**Proteome of quadriceps muscle from wild-type diet-induced obese male mice [1-325 of 3585]**

Quadriceps muscles were collected from wild-type male mice made obese and insulin resistant by high-fat feeding. They were controls in a study of mice lacking inceptor, a receptor that terminates insulin and IGF1 receptor signalling. Whole-muscle lysates were analysed by label-free data-independent mass spectrometry.

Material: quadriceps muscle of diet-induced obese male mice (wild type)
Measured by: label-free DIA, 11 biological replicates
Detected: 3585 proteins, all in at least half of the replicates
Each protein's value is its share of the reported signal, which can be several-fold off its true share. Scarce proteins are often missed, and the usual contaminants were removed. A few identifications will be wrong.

Ckm; 24%
Actc1; 15%
Pvalb; 10%
Gapdh; 2.9%
Aldoa; 2.9%
Eno3; 2%
Myh4; 1.6%
Mb; 1.2%
Tpi1; 1.1%
Tpm1; 1.1%
Ak1; 1.1%
Tpm3; 1%
Hba-a1; 0.95%
Pkm; 0.86%
Atp5f1b; 0.85%
Atp2a1; 0.84%
Ldha; 0.7%
Hbb-bs; 0.68%
Actn3; 0.66%
Pygm; 0.55%
Alb; 0.51%
Fabp3; 0.51%
Myl1; 0.45%
Pfkm; 0.39%
Pygb; 0.37%
Suclg1; 0.34%
Gm17087; 0.32%, seen in 7 of 11
Tpm2; 0.32%
Gpi; 0.31%
H4c1; 0.31%
Slc25a5; 0.31%
Actn2; 0.28%
Tnni2; 0.28%
Casq1; 0.28%
Cox6a2; 0.26%
Mdh1; 0.26%
Eef1a2; 0.26%
Hbb-b1; 0.24%, seen in 7 of 11
Cycs; 0.24%
Pgk1; 0.23%
Col1a2; 0.23%
Pdlim5; 0.22%
Slc25a4; 0.22%
Col1a1; 0.22%
Pgam1; 0.21%
Neb; 0.19%
Mdh2; 0.19%
Pdlim7; 0.18%
Atp5mg; 0.18%
Slc25a3; 0.17%
Rtn2; 0.17%
Pgm1; 0.16%
Vdac1; 0.16%
Tnnt3; 0.16%
Cox6c; 0.16%
Myoz3; 0.15%
Ca3; 0.15%
Myoz1; 0.15%
Cryab; 0.15%
Ldb3; 0.14%
Ndufa4; 0.14%
Atp5f1a; 0.13%
Gpd1; 0.13%
Myh13; 0.12%
Tuba4a; 0.12%
Sod2; 0.11%
Atp5pd; 0.11%
Uqcrb; 0.11%
Gm11214; 0.11%, seen in 8 of 11
Ckmt2; 0.11%
Sod1; 0.11%
Eef1a1; 0.11%
Aco2; 0.1%
Fh; 0.1%
Ndufv1; 0.1%
Got2; 0.1%
Acta2; 0.1%, seen in 7 of 11
Atp5po; 0.098%
Ndufa7; 0.098%
Myl11; 0.097%
Lgals1; 0.096%
Prdx5; 0.095%
Ckmt1; 0.095%
Eif5a; 0.094%
Got1; 0.092%
Gys1; 0.09%
Idh3a; 0.089%
Ndufa12; 0.088%
Ndufv2; 0.087%
Gstm2; 0.086%
Pgam2; 0.085%
Cox6b1; 0.082%
Slc25a11; 0.081%
Acadl; 0.078%
Fhl1; 0.077%
Pebp1; 0.076%
Dbi; 0.075%
Myot; 0.075%
Ogn; 0.072%
Srl; 0.072%
Glo1; 0.071%
Myh2; 0.07%
Capza2; 0.07%
Tmod4; 0.069%
Prdx1; 0.068%
Mtco1; 0.068%
Gyg1; 0.067%, seen in 7 of 11
Hsp90ab1; 0.066%
Acadvl; 0.066%
Cox5b; 0.065%
Hspa8; 0.065%
Des; 0.064%
Mif; 0.064%
Eno2; 0.064%
Mybph; 0.063%
Gm20390; 0.063%, seen in 7 of 11
Phka1; 0.063%
Cfl2; 0.063%
Ywhae; 0.061%
Hspe1; 0.06%
Casq2; 0.059%
Eci1; 0.058%
Ndufa9; 0.056%
Phkb; 0.055%
Acadm; 0.054%
Cox7b; 0.052%
Ndufs5; 0.051%
Uqcrc1; 0.05%
Cox5a; 0.049%
Ampd1; 0.049%
Uqcrc2; 0.049%
Tnnc2; 0.049%
Bin1; 0.049%
Sytl2; 0.048%, seen in 10 of 11
Atp5pb; 0.048%
Dlst; 0.046%
Sucla2; 0.046%
Vdac3; 0.046%
Akr1b1; 0.045%
Myom2; 0.045%
Park7; 0.045%
Pdha1; 0.045%
Ndufs2; 0.045%
Atp5mj; 0.045%
Hhatl; 0.044%
Cox7c; 0.044%
Acyp2; 0.044%
Ryr2; 0.043%
Hint1; 0.042%
Serpina1a; 0.042%, seen in 10 of 11
Atp5f1d; 0.042%
Idh3g; 0.042%
Tf; 0.041%
Qdpr; 0.041%
Agl; 0.04%
Ndufa8; 0.04%
Txn; 0.04%
Decr1; 0.04%
Ryr1; 0.039%
Cox4i1; 0.039%
Uqcrfs1; 0.039%
Adss1; 0.039%
Ugp2; 0.038%
Ap2s1; 0.038%
Prelp; 0.038%
Rps27a; 0.038%
Sdhb; 0.037%
Vdac2; 0.037%
Macrod1; 0.036%
Cavin1; 0.036%
Ehd2; 0.036%
Eef1d; 0.036%
Ak5; 0.035%, seen in 7 of 11
Etfdh; 0.035%
Rps4x; 0.035%
Ndufs1; 0.035%
Dcn; 0.034%
Nme1; 0.034%
Atic; 0.034%
Fhl3; 0.033%
Ttn; 0.033%
Slc25a12; 0.032%
Ndufa13; 0.032%
Aldh4a1; 0.032%
Rps9; 0.032%
Atp5f1c; 0.031%, seen in 8 of 11
Actbl2; 0.031%
Anxa6; 0.031%
Eloc; 0.031%
Eno1; 0.031%
Cisd1; 0.031%
Hadha; 0.03%
Tubb4b; 0.03%
Ca2; 0.03%
H2bc7; 0.029%, seen in 8 of 11
Kgd4; 0.029%
Ube2l3; 0.029%
Hadhb; 0.029%
Stac3; 0.029%
Dld; 0.029%
Ywhag; 0.029%
Rpl7a; 0.028%
Cacnb1; 0.028%
Serpina1d; 0.028%
Nipsnap2; 0.028%
Lum; 0.028%
Art3; 0.028%
Acads; 0.027%
Ube2n; 0.027%
Ogdh; 0.027%
Bgn; 0.027%
Ndrg2; 0.027%
Rdx; 0.027%
Mt-Cyb; 0.026%, seen in 10 of 11
Arf5; 0.026%, seen in 6 of 11
Bag3; 0.026%
Mtch2; 0.026%
Hspb1; 0.026%
Sar1a; 0.025%
Dmd; 0.025%
Spr; 0.025%
Ndufa10; 0.025%
Cs; 0.025%
Ndufb9; 0.025%
Atp1a2; 0.025%
Tecr; 0.025%
Aldh2; 0.025%
Camk2a; 0.024%
Obscn; 0.024%
Hspd1; 0.024%
Coq9; 0.024%
Rtn4; 0.024%
Glrx3; 0.024%
Col6a3; 0.024%
Ndufb7; 0.024%
Uqcrq; 0.024%
Glud1; 0.024%
Rhoa; 0.023%
Ndufb1; 0.023%
Klhl41; 0.023%
Acaa2; 0.023%
Acat1; 0.023%
Fitm1; 0.023%, seen in 8 of 11
Mybpc2; 0.023%
Mtco2; 0.023%
Sdha; 0.023%
Idh3b; 0.023%
Col6a2; 0.023%
Vcp; 0.023%
Phkg1; 0.023%
Tma7; 0.022%
Flnc; 0.022%
Atp5mk; 0.022%, seen in 10 of 11
Crat; 0.022%
Cyc1; 0.022%
Ndufs6; 0.022%
Atp5mf; 0.022%
Camk2b; 0.022%
Ociad2; 0.022%
Ndufb5; 0.021%
Hacd1; 0.021%
Hk2; 0.021%
Acta1; 0.021%
Vapa; 0.021%
Lypla1; 0.021%
Plec; 0.021%
Ube2v2; 0.021%
Ctsd; 0.021%
Rpl15; 0.021%
Ppp1r14c; 0.021%
Pafah1b1; 0.02%
Pdhb; 0.02%
Cacna2d1; 0.02%
Gstm1; 0.02%
Cyb5r1; 0.02%
Myl3; 0.02%
Gatd3; 0.02%
Calm1/Calm2/Calm3; 0.02%
Pacsin3; 0.02%
Gsta3; 0.02%
Eef2; 0.02%
Fam162a; 0.019%
Hibch; 0.019%
Fmod; 0.019%
Col6a1; 0.019%
Etfa; 0.019%
Asrgl1; 0.019%
Etfb; 0.019%
Atl2; 0.019%
Dnm1l; 0.018%
Atp5f1e; 0.018%, seen in 9 of 11
Fth1; 0.018%
Dusp3; 0.018%
Eef1g; 0.018%
Serpina3k; 0.018%
Sdhc; 0.018%
Arhgdia; 0.018%
Rpl26; 0.018%
Rpl32; 0.018%
Ndufb4; 0.018%
Nutf2; 0.018%
Nid1; 0.018%
Samm50; 0.018%
Ppp2r1a; 0.018%
Tmem11; 0.017%, seen in 9 of 11
Hspa5; 0.017%
Jph2; 0.017%
Gstp1; 0.017%
Ran; 0.017%
Oat; 0.017%
Krt8; 0.017%, seen in 10 of 11
Otub1; 0.017%
Idh2; 0.017%
Calu; 0.017%
Wdr1; 0.017%
Tmx4; 0.017%
Actb; 0.017%, seen in 7 of 11
Tuba8; 0.017%
Mtnd1; 0.017%, seen in 9 of 11
Immt; 0.017%
Clip1; 0.017%
Lancl1; 0.017%, seen in 10 of 11
Tigar; 0.017%
Ndufab1; 0.016%
Hnrnpa3; 0.016%

Creatine kinase M, actin and parvalbumin dominate, followed by glycolytic enzymes. The fast-fibre markers myosin-4, alpha-actinin-3 and fast troponin I fit the largely fast, glycolytic character of the mouse quadriceps. Haemoglobin, albumin and type I collagen come from blood and connective tissue within the muscle.